## B4DZQ5 (Serine/threonine-protein kinase PRP4 homolog) in Homo sapiens

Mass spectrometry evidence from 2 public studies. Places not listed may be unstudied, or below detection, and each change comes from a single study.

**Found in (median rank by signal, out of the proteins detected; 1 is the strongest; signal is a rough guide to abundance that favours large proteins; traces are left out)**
- T24 cells  no. 1700 of 5700 (1 study)

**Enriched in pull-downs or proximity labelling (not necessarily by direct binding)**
- RPAP3 BioID vs EGFP BioID, starvation [streptavidin pull-downs of BioID-labelled proteins from human Flp-In T-REx 293 cells]: 2× (n=3)
- UXT BioID vs EGFP BioID, starvation [streptavidin pull-downs of BioID-labelled proteins from human Flp-In T-REx 293 cells]: 2.4× (n=3)